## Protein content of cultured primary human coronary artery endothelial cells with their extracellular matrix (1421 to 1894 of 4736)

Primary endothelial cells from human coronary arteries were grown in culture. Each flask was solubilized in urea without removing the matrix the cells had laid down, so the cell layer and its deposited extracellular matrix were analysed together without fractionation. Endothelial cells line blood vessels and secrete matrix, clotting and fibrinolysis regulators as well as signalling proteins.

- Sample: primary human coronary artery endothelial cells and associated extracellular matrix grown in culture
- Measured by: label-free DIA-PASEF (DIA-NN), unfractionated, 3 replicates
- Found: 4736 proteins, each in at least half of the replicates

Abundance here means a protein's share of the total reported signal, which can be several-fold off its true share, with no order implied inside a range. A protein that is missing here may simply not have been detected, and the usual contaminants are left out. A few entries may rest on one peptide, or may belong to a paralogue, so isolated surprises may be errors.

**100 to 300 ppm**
Apoptosis-inducing factor 1, mitochondrial (AIFM1); Rho guanine nucleotide exchange factor 1 (ARHGEF1); Protein bicaudal D homolog 2 (BICD2); Bridging integrator 3 (BIN3); eIF5-mimic protein 2 (BZW1); Calpain-2 catalytic subunit (CAPN2); Cell division cycle and apoptosis regulator protein 1 (CCAR1); Coiled-coil domain-containing protein 93 (CCDC93); Charged multivesicular body protein 5 (CHMP5); Clathrin interactor 1 (CLINT1); Collagen alpha-2(IV) chain (COL4A2); Catenin alpha-2 (CTNNA2/CTNNA1); ATP-dependent RNA helicase DDX50 (DDX50/DDX21); ATP-dependent RNA helicase DHX15 (DHX15); Oxaloacetate tautomerase FAHD2A, mitochondrial (FAHD2A); Protein flightless-1 homolog (FLII); Golgin subfamily A member 3 (GOLGA3); Golgi-associated PDZ and coiled-coil motif-containing protein (GOPC); Glutamate-rich WD repeat-containing protein 1 (GRWD1); Leucine-rich repeat flightless-interacting protein 2 (LRRFIP2); U6 snRNA-associated Sm-like protein LSm6 (LSM6); Protein MEMO1 (MEMO1); Large ribosomal subunit protein uL11m (MRPL11); Large ribosomal subunit protein uL4m (MRPL4); Alpha-N-acetylgalactosaminidase (NAGA); BOS complex subunit NOMO2 (NOMO2); Cancer-related nucleoside-triphosphatase (NTPCR); Bis(5'-nucleosyl)-tetraphosphatase [asymmetrical] (NUDT2); Nucleoporin p58/p45 (NUP58); Nuclear pore glycoprotein p62 (NUP62).
Ethanolamine-phosphate cytidylyltransferase (PCYT2); Phosphoacetylglucosamine mutase (PGM3); DNA-directed RNA polymerases I, II, and III subunit RPABC5 (POLR2L); Ras-related protein Rab-5C (RAB5C); RUN and FYVE domain-containing protein 1 (RUFY1); Selenoprotein H (SELENOH); SH3 domain-containing kinase-binding protein 1 (SH3KBP1); SWI/SNF-related matrix-associated actin-dependent regulator of chromatin subfamily E member 1 (SMARCE1); Synaptosomal-associated protein 23 (SNAP23); Cytospin-A (SPECC1L); Testin (TES); Thimet oligopeptidase (THOP1); Nucleolysin TIAR (TIAL1); Mitochondrial import inner membrane translocase subunit Tim8 B (TIMM8B); UDP-glucose:glycoprotein glucosyltransferase 1 (UGGT1); Cytochrome b-c1 complex subunit Rieske, mitochondrial (UQCRFS1); Ubiquitin carboxyl-terminal hydrolase 17-like protein 3 (USP17L3/USP17L5/USP17L15/…); YTH domain-containing family protein 3 (YTHDF3/YTHDF2).

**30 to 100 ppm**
Alpha- and gamma-adaptin-binding protein p34 (AAGAB); Alanine--tRNA ligase, cytoplasmic (AARS1); L-aminoadipate-semialdehyde dehydrogenase-phosphopantetheinyl transferase (AASDHPPT); ATP-binding cassette sub-family F member 1 (ABCF1); ATP-binding cassette sub-family F member 2 (ABCF2); Palmitoyl-protein thioesterase ABHD10, mitochondrial (ABHD10); Abl interactor 2 (ABI2); ABI gene family member 3 (ABI3); 3-ketoacyl-CoA thiolase, peroxisomal (ACAA1); Long-chain-fatty-acid--CoA ligase 4 (ACSL4); Actin-like protein 6A (ACTL6A); Acylphosphatase-1 (ACYP1); Adenylosuccinate lyase (ADSL); Acylglycerol kinase, mitochondrial (AGK); A-kinase anchor protein 8-like (AKAP8L).
CD166 antigen (ALCAM); Aldehyde dehydrogenase X, mitochondrial (ALDH1B1); AP-2 complex subunit sigma (AP2S1); AP-3 complex subunit mu-1 (AP3M1); AP-3 complex subunit sigma-1 (AP3S1); Amyloid-beta precursor protein (APP); ADP-ribosylation factor 1 (ARF1/ARF5); ADP-ribosylation factor GTPase-activating protein 2 (ARFGAP2); Rho GTPase-activating protein 18 (ARHGAP18); Rho guanine nucleotide exchange factor 7 (ARHGEF7); ADP-ribosylation factor-like protein 2 (ARL2); Armadillo repeat-containing protein 1 (ARMC1); Arylsulfatase B (ARSB); Copper transport protein ATOX1 (ATOX1); Sodium/potassium-transporting ATPase subunit alpha-1 (ATP1A1).
ATP synthase peripheral stalk subunit b, mitochondrial (ATP5PB); V-type proton ATPase subunit d 1 (ATP6V0D1); V-type proton ATPase subunit E 1 (ATP6V1E1); V-type proton ATPase subunit G 1 (ATP6V1G1); Ataxin-2-like protein (ATXN2L); Ataxin-3 (ATXN3); Large proline-rich protein BAG6 (BAG6); Biglycan (BGN); Flavin reductase (NADPH) (BLVRB); Protein BRICK1 (BRK1); Transcription factor BTF3 homolog 4 (BTF3L4); Protein C10 (C12orf57); Multifunctional protein CAD (CAD); Calcium/calmodulin-dependent protein kinase type II subunit gamma (CAMK2G/CAMK2D); Histone-arginine methyltransferase CARM1 (CARM1).
Cysteine--tRNA ligase, cytoplasmic (CARS1); Caspase-3 (CASP3); Coiled-coil domain-containing protein 22 (CCDC22); Coiled-coil domain-containing protein 43 (CCDC43); Copper chaperone for superoxide dismutase (CCS); CD2 antigen cytoplasmic tail-binding protein 2 (CD2BP2); Complement decay-accelerating factor (CD55); Cadherin-13 (CDH13); Cadherin-2 (CDH2); Cyclin-dependent kinase 11B (CDK11B/CDK11A); Cyclin-dependent kinase inhibitor 2A (CDKN2A/CDKN2B); Craniofacial development protein 1 (CFDP1); MICOS complex subunit MIC19 (CHCHD3); Protein cholesin (CHLSN); Charged multivesicular body protein 3 (CHMP3).
Calcineurin B homologous protein 1 (CHP1); ATP-dependent Clp protease proteolytic subunit, mitochondrial (CLPP); ATP-dependent clpX-like chaperone, mitochondrial (CLPX); COX assembly mitochondrial protein 2 homolog (CMC2); Protein canopy homolog 3 (CNPY3); Collagen alpha-1(III) chain (COL3A1); Collagen alpha-1(V) chain (COL5A1); COP9 signalosome complex subunit 7a (COPS7A); Coronin-7 (CORO7); Cleavage and polyadenylation specificity factor subunit 3 (CPSF3); Cleavage and polyadenylation specificity factor subunit 7 (CPSF7); Carnitine O-palmitoyltransferase 2, mitochondrial (CPT2); Lambda-crystallin homolog (CRYL1); C-terminal-binding protein 1 (CTBP1); C-terminal-binding protein 2 (CTBP2).
Catenin alpha-1 (CTNNA1); Catenin beta-1 (CTNNB1); CTTNBP2 N-terminal-like protein (CTTNBP2NL); Spliceosome-associated protein CWC15 homolog (CWC15); NADH-cytochrome b5 reductase 3 (CYB5R3); Death-associated protein kinase 3 (DAPK3); m7GpppX diphosphatase (DCPS); Dynactin subunit 4 (DCTN4); dCTP pyrophosphatase 1 (DCTPP1); DnaJ homolog subfamily C member 7 (DNAJC7); DnaJ homolog subfamily C member 9 (DNAJC9); Deoxyribonuclease-2-alpha (DNASE2); Dynamin-1 (DNM1); Dynamin-2 (DNM2/DNM3); Deoxyhypusine hydroxylase (DOHH).
Protein dpy-30 homolog (DPY30); Dynein light chain Tctex-type 1 (DYNLT1); Endothelin-converting enzyme 1 (ECE1); Enoyl-CoA delta isomerase 1, mitochondrial (ECI1); Endothelin-1 (EDN1); EF-hand domain-containing protein D2 (EFHD2); Eukaryotic translation initiation factor 1b (EIF1B/EIF1); Eukaryotic translation initiation factor 3 subunit C-like protein (EIF3CL/EIF3C); Eukaryotic translation initiation factor 3 subunit M (EIF3M); ER membrane protein complex subunit 2 (EMC2); ER membrane protein complex subunit 8 (EMC8); Ribosomal RNA small subunit methyltransferase NEP1 (EMG1); Echinoderm microtubule-associated protein-like 2 (EML2); Endonuclease G, mitochondrial (ENDOG); Gamma-enolase (ENO2).
Beta-enolase (ENO3); Protein 4.1 (EPB41/EPB41L3); Band 4.1-like protein 2 (EPB41L2); Endoplasmic reticulum aminopeptidase 1 (ERAP1); Extended synaptotagmin-1 (ESYT1); Exosome complex component RRP4 (EXOSC2); Fatty acid-binding protein, adipocyte (FABP4); Protein FAM107B (FAM107B); Protein FAM162A (FAM162A); Protein FAM98B (FAM98B); Phenylalanine--tRNA ligase alpha subunit (FARSA); Flap endonuclease 1 (FEN1); Four and a half LIM domains protein 3 (FHL3); Filamin A-interacting protein 1-like (FILIP1L); Pre-mRNA 3'-end-processing factor FIP1 (FIP1L1).
Mitochondrial fission 1 protein (FIS1); Fibromodulin (FMOD); Formin-binding protein 4 (FNBP4); RNA-binding protein FXR1 (FXR1/FXR2); RNA-binding protein FXR2 (FXR2); H/ACA ribonucleoprotein complex subunit 1 (GAR1); Glutamyl-tRNA(Gln) amidotransferase subunit C, mitochondrial (GATC); Glutamine amidotransferase-like class 1 domain-containing protein 1 (GATD1); Glutamine amidotransferase-like class 1 domain-containing protein 3, mitochondrial (GATD3); GRIP and coiled-coil domain-containing protein 1 (GCC1); Glial fibrillary acidic protein (GFAP); Elongation factor G, mitochondrial (GFM1); GRB10-interacting GYF protein 2 (GIGYF2); ARF GTPase-activating protein GIT2 (GIT2/GIT1); Glutaminase kidney isoform, mitochondrial (GLS).
Mannose-1-phosphate guanylyltransferase regulatory subunit alpha (GMPPA); Mannose-1-phosphate guanylyltransferase catalytic subunit beta (GMPPB); GMP reductase 2 (GMPR2); Nucleolar GTP-binding protein 2 (GNL2); Glucosamine 6-phosphate N-acetyltransferase (GNPNAT1); Gephyrin (GPHN); COP9 signalosome complex subunit 1 (GPS1); Progranulin (GRN); Gasdermin-E (GSDME); GSK3B-interacting protein (GSKIP); Transcription initiation factor IIE subunit beta (GTF2E2); General transcription factor II-I (GTF2I); HBS1-like protein (HBS1L); 3-hydroxyisobutyryl-CoA hydrolase, mitochondrial (HIBCH); Adenosine 5'-monophosphoramidase HINT2 (HINT2).
High mobility group protein HMGI-C (HMGA2); Hydroxymethylglutaryl-CoA lyase, mitochondrial (HMGCL); Heterogeneous nuclear ribonucleoprotein L-like (HNRNPLL); Protein Hook homolog 3 (HOOK3); Heat shock-related 70 kDa protein 2 (HSPA2); 17S U2 SnRNP complex component HTATSF1 (HTATSF1); Serine protease HTRA2, mitochondrial (HTRA2); Isoleucine--tRNA ligase, cytoplasmic (IARS1); Intercellular adhesion molecule 2 (ICAM2); Isocitrate dehydrogenase [NAD] subunit gamma, mitochondrial (IDH3G); Cation-independent mannose-6-phosphate receptor (IGF2R); Inosine-5'-monophosphate dehydrogenase 1 (IMPDH1); Importin-5 (IPO5); Importin-7 (IPO7); Interferon regulatory factor 2-binding protein 2 (IRF2BP2/IRF2BP1/IRF2BPL).
Protein ITPRID2 (ITPRID2); Intersectin-1 (ITSN1); Protein IWS1 homolog (IWS1); Bifunctional arginine demethylase and lysyl-hydroxylase JMJD6 (JMJD6); BTB/POZ domain-containing protein KCTD16 (KCTD16); Kinesin-like protein KIF13B (KIF13B); Keratin, type I cytoskeletal 19 (KRT19); Kinectin (KTN1); Endoribonuclease LACTB2 (LACTB2); Ragulator complex protein LAMTOR2 (LAMTOR2); La-related protein 1 (LARP1); Leucine--tRNA ligase, cytoplasmic (LARS1); L-lactate dehydrogenase A-like 6B (LDHAL6B); Protein lin-7 homolog C (LIN7C); Leucine-rich PPR motif-containing protein, mitochondrial (LRPPRC).
Leucine-rich repeat-containing protein 40 (LRRC40); Leucine-rich repeat-containing protein 57 (LRRC57); Leucine-rich repeat flightless-interacting protein 1 (LRRFIP1); Protein LSM14 homolog A (LSM14A); U6 snRNA-associated Sm-like protein LSm2 (LSM2); Leukotriene A-4 hydrolase (LTA4H); Protein LZIC (LZIC); Leucine zipper transcription factor-like protein 1 (LZTFL1); Microtubule-actin cross-linking factor 1, isoforms 1/2/3/4/5 (MACF1); MAP7 domain-containing protein 1 (MAP7D1); Myristoylated alanine-rich C-kinase substrate (MARCKS); Methyl-CpG-binding domain protein 2 (MBD2); Colorectal mutant cancer protein (MCC); DNA replication licensing factor MCM4 (MCM4); Mapk-regulated corepressor-interacting protein 1 (MCRIP1).
Multiple inositol polyphosphate phosphatase 1 (MINPP1); Protein AF1q (MLLT11); U3 small nucleolar ribonucleoprotein protein MPP10 (MPHOSPH10); C-type mannose receptor 2 (MRC2); Large ribosomal subunit protein bL19m (MRPL19); Large ribosomal subunit protein uL23m (MRPL23); Large ribosomal subunit protein mL39 (MRPL39); Large ribosomal subunit protein mL43 (MRPL43); Large ribosomal subunit protein mL49 (MRPL49); Small ribosomal subunit protein mS22 (MRPS22); Cytochrome c oxidase subunit 2 (MT-CO2); S-methyl-5'-thioadenosine phosphorylase (MTAP); Multivesicular body subunit 12A (MVB12A); Myosin-10 (MYH10); Mitotic-spindle organizing protein 2B (MZT2B/MZT2A).
Nuclear receptor coactivator 5 (NCOA5); Nicastrin (NCSTN); NADH dehydrogenase [ubiquinone] 1 alpha subcomplex subunit 10, mitochondrial (NDUFA10); NADH dehydrogenase [ubiquinone] 1 alpha subcomplex assembly factor 2 (NDUFAF2); NADH dehydrogenase [ubiquinone] 1 alpha subcomplex assembly factor 3 (NDUFAF3); NADH dehydrogenase [ubiquinone] flavoprotein 2, mitochondrial (NDUFV2); Adaptin ear-binding coat-associated protein 1 (NECAP1); Serine/threonine-protein kinase Nek7 (NEK7/NEK6); Nuclear factor NF-kappa-B p105 subunit (NFKB1); Na(+)/H(+) exchange regulatory cofactor NHE-RF1 (NHERF1); Protein NipSnap homolog 1 (NIPSNAP1); Protein NipSnap homolog 2 (NIPSNAP2); Deaminated glutathione amidase (NIT1); Neurolysin, mitochondrial (NLN); Nucleolar protein 10 (NOL10).
Nucleolar protein 4-like (NOL4L); Nucleolar protein 16 (NOP16); Ribosome biogenesis protein NOP53 (NOP53); Nuclear receptor-binding factor 2 (NRBF2); RNA cytosine C(5)-methyltransferase NSUN2 (NSUN2); NudC domain-containing protein 1 (NUDCD1); U8 snoRNA-decapping enzyme (NUDT16); ADP-ribose pyrophosphatase, mitochondrial (NUDT9); Numb-like protein (NUMBL); Nucleoporin Nup37 (NUP37); Nuclear pore complex protein Nup98-Nup96 (NUP98); Nucleoredoxin (NXN); 2-oxoglutarate dehydrogenase complex component E1 (OGDH); Opioid growth factor receptor (OGFR); Oxysterol-binding protein-related protein 9 (OSBPL9).
Esterase OVCA2 (OVCA2); Serine/threonine-protein kinase OSR1 (OXSR1); Proteasomal ATPase-associated factor 1 (PAAF1); Polyadenylate-binding protein-interacting protein 1 (PAIP1); Palladin (PALLD); Poly [ADP-ribose] polymerase 1 (PARP1); Pre-B-cell leukemia transcription factor-interacting protein 1 (PBXIP1); Protocadherin-1 (PCDH1); Prenylcysteine oxidase 1 (PCYOX1); Pyruvate dehydrogenase protein X component, mitochondrial (PDHX); PDZ and LIM domain protein 3 (PDLIM3); Pyridoxal-dependent decarboxylase domain-containing protein 1 (PDXDC1); Peflin (PEF1); ATP-dependent 6-phosphofructokinase, liver type (PFKL); Serine/threonine-protein phosphatase PGAM5, mitochondrial (PGAM5).
Phosphopentomutase (PGM2); Membrane-associated progesterone receptor component 2 (PGRMC2); Phosphorylated adapter RNA export protein (PHAX); Piezo-type mechanosensitive ion channel component 2 (PIEZO2); Peptidyl-prolyl cis-trans isomerase NIMA-interacting 1 (PIN1); Phosphatidylinositol transfer protein beta isoform (PITPNB/PITPNA); Putative phospholipase B-like 2 (PLBD2); Mitochondrial-processing peptidase subunit beta (PMPCB); GDP-fucose protein O-fucosyltransferase 1 (POFUT1); Polymerase delta-interacting protein 3 (POLDIP3); DNA polymerase epsilon subunit 3 (POLE3); DNA-directed RNA polymerase I subunit RPA34 (POLR1G); DNA-directed RNA polymerases I, II, and III subunit RPABC1 (POLR2E); DNA-directed RNA polymerase II subunit RPB9 (POLR2I); Amidophosphoribosyltransferase (PPAT).
Liprin-beta-1 (PPFIBP1); Peptidyl-prolyl cis-trans isomerase D (PPID); Peptidyl-prolyl cis-trans isomerase E (PPIE); Peptidyl-prolyl cis-trans isomerase H (PPIH); Peptidyl-prolyl cis-trans isomerase-like 1 (PPIL1); Serine/threonine-protein phosphatase PP1-beta catalytic subunit (PPP1CB); RelA-associated inhibitor (PPP1R13L); Nuclear inhibitor of protein phosphatase 1 (PPP1R8); Serine/threonine-protein phosphatase 2A catalytic subunit alpha isoform (PPP2CA); Serine/threonine-protein phosphatase 4 catalytic subunit (PPP4C/PPP2CB/PPP2CA); Serine/threonine-protein phosphatase 4 regulatory subunit 1 (PPP4R1); Serine/threonine-protein phosphatase 4 regulatory subunit 2 (PPP4R2); Prolyl endopeptidase (PREP); Protein arginine N-methyltransferase 5 (PRMT5); U4/U6 small nuclear ribonucleoprotein Prp31 (PRPF31).
Pre-mRNA-splicing factor 38A (PRPF38A); Phosphoribosyl pyrophosphate synthase-associated protein 2 (PRPSAP2); Protein PRRC1 (PRRC1); Serine protease 23 (PRSS23); Phosphoserine aminotransferase (PSAT1); Proteasome subunit beta type-8 (PSMB8); PSME3-interacting protein (PSME3IP1); Receptor-type tyrosine-protein phosphatase kappa (PTPRK); Apoptosis-associated speck-like protein containing a CARD (PYCARD); Pyrroline-5-carboxylate reductase 2 (PYCR2); Glycogen phosphorylase, brain form (PYGB); Glutamine--tRNA ligase (QARS1); Ras-related protein Rab-10 (RAB10); Ras-related protein Rab-18 (RAB18); Ras-related protein Rab-1A (RAB1A/RAB1B).
Ras-related protein Rab-3A (RAB3A/RAB3B/RAB8A/…); Rab GTPase-binding effector protein 2 (RABEP2); Geranylgeranyl transferase type-2 subunit alpha (RABGGTA); Rab-like protein 6 (RABL6); Ras-related C3 botulinum toxin substrate 2 (RAC2/RAC1); Ran-binding protein 3 (RANBP3); Ras-related protein Rap-1b (RAP1B/RAP1A); Arginine--tRNA ligase, cytoplasmic (RARS1); RNA-binding protein 15 (RBM15); Splicing factor 45 (RBM17); RNA-binding protein 5 (RBM5); RNA-binding protein with multiple splicing (RBPMS); Reticulocalbin-2 (RCN2); ATP-dependent DNA helicase Q1 (RECQL); RILP-like protein 1 (RILPL1/RILPL2).
RING-box protein 2 (RNF7); Aminopeptidase B (RNPEP); RNA-binding protein with serine-rich domain 1 (RNPS1); RNA-binding protein RO60 (RO60); Rho-associated protein kinase 1 (ROCK1); Replication protein A 70 kDa DNA-binding subunit (RPA1); RNA polymerase II-associated protein 3 (RPAP3); Large ribosomal subunit protein uL16 (RPL10); Large ribosomal subunit protein eL18 (RPL18); Large ribosomal subunit protein eL31 (RPL31); Large ribosomal subunit protein eL43 (RPL37A); Large ribosomal subunit protein uL2 (RPL8); Ribosomal protein eS27-like (RPS27L); RWD domain-containing protein 4 (RWDD4); Protein S100-A10 (S100A10).
SAP30-binding protein (SAP30BP); Protein SCO2 homolog, mitochondrial (SCO2); Retinoid-inducible serine carboxypeptidase (SCPEP1); Protein transport protein Sec16A (SEC16A); Histone-lysine N-methyltransferase SETD7 (SETD7); Splicing factor 3B subunit 4 (SF3B4); Splicing factor 3B subunit 6 (SF3B6); Sideroflexin-1 (SFXN1); Sideroflexin-3 (SFXN3); SH3 and PX domain-containing protein 2B (SH3PXD2B); SH3 and multiple ankyrin repeat domains protein 3 (SHANK3); Shootin-1 (SHTN1); Solute carrier family 25 member 3 (SLC25A3); Kanadaptin (SLC4A1AP); STE20-like serine/threonine-protein kinase (SLK).
Structural maintenance of chromosomes protein 3 (SMC3); Survival of motor neuron-related-splicing factor 30 (SMNDC1); WD40 repeat-containing protein SMU1 (SMU1); Synaptosomal-associated protein 29 (SNAP29); SNARE-associated protein Snapin (SNAPIN); Gamma-synuclein (SNCG); SNW domain-containing protein 1 (SNW1); Sorting nexin-17 (SNX17); Superoxide dismutase [Mn], mitochondrial (SOD2); Protein SON (SON); Vinexin (SORBS3); Steroid receptor RNA activator 1 (SRA1); Serglycin (SRGN); Signal recognition particle 19 kDa protein (SRP19); Signal recognition particle subunit SRP54 (SRP54).
Sushi repeat-containing protein SRPX (SRPX); Sushi repeat-containing protein SRPX2 (SRPX2); Serine/arginine-rich splicing factor 5 (SRSF5); RNA polymerase II subunit A C-terminal domain phosphatase SSU72 (SSU72); Stabilin-1 (STAB1); Signal transducing adapter molecule 1 (STAM); Stomatin (STOM); Syntaxin-binding protein 3 (STXBP3); Succinate--CoA ligase [ADP-forming] subunit beta, mitochondrial (SUCLA2); Sulfotransferase 1A3 (SULT1A3/SULT1A4); Inactive C-alpha-formylglycine-generating enzyme 2 (SUMF2); FACT complex subunit SPT16 (SUPT16H); Tubulin-specific chaperone C (TBCC); Transcription elongation factor A protein-like 4 (TCEAL4); Treacle protein (TCOF1).
Transforming growth factor beta-2 proprotein (TGFB2); Cytotoxic granule associated RNA binding protein TIA1 (TIA1); Mitochondrial import inner membrane translocase subunit TIM44 (TIMM44); Mitochondrial import inner membrane translocase subunit TIM50 (TIMM50); Mitochondrial import inner membrane translocase subunit Tim9 (TIMM9); Tubulointerstitial nephritis antigen-like (TINAGL1); Voltage-gated monoatomic cation channel TMEM109 (TMEM109); Mitochondrial import receptor subunit TOM34 (TOMM34); TP53-binding protein 1 (TP53BP1); Tumor necrosis factor receptor type 1-associated DEATH domain protein (TRADD); Trafficking protein particle complex subunit 3 (TRAPPC3); Trafficking protein particle complex subunit 4 (TRAPPC4); Trafficking protein particle complex subunit 8 (TRAPPC8); E3 ubiquitin-protein ligase TRIM21 (TRIM21); TRIO and F-actin-binding protein (TRIOBP).
Activating signal cointegrator 1 (TRIP4); tRNA methyltransferase 10 homolog C (TRMT10C); CCA tRNA nucleotidyltransferase 1, mitochondrial (TRNT1); Elongation factor Ts, mitochondrial (TSFM); Translin-associated protein X (TSNAX); Tetratricopeptide repeat protein 1 (TTC1); Tetratricopeptide repeat protein 9C (TTC9C); Tubulin--tyrosine ligase-like protein 12 (TTLL12); Twinfilin-1 (TWF1); Alpha-taxilin (TXLNA); UDP-N-acetylhexosamine pyrophosphorylase-like protein 1 (UAP1L1); Ubiquitin-like modifier-activating enzyme 6 (UBA6); Ubiquitin-associated protein 1 (UBAP1); Ubiquitin-conjugating enzyme E2 E1 (UBE2E1); Ubiquitin-conjugating enzyme E2 G2 (UBE2G2).
Ubiquitin-conjugating enzyme E2 R2 (UBE2R2); Ubiquitin-conjugating enzyme E2 variant 2 (UBE2V2); Ubiquitin domain-containing protein UBFD1 (UBFD1); Ubiquitin-like domain-containing CTD phosphatase 1 (UBLCP1); E3 UFM1-protein ligase 1 (UFL1); Uridine 5'-monophosphate synthase (UMPS); Protein unc-119 homolog B (UNC119B/UNC119); Cytochrome b-c1 complex subunit 6, mitochondrial (UQCRH); General vesicular transport factor p115 (USO1); Ubiquitin carboxyl-terminal hydrolase 15 (USP15); Ubiquitin carboxyl-terminal hydrolase 7 (USP7); Vesicle-associated membrane protein-associated protein A (VAPA); Actin nucleation-promoting factor WASL (WASL); Ribosome biogenesis protein WDR12 (WDR12); Xaa-Pro aminopeptidase 1 (XPNPEP1).
DNA repair protein XRCC1 (XRCC1); 5'-3' exoribonuclease 2 (XRN2); Transcription factor YY2 (YY2/YY1/ZFP42); Zinc finger CCCH domain-containing protein 4 (ZC3H4); AN1-type zinc finger protein 1 (ZFAND1); E3 ubiquitin-protein ligase ZNF598 (ZNF598).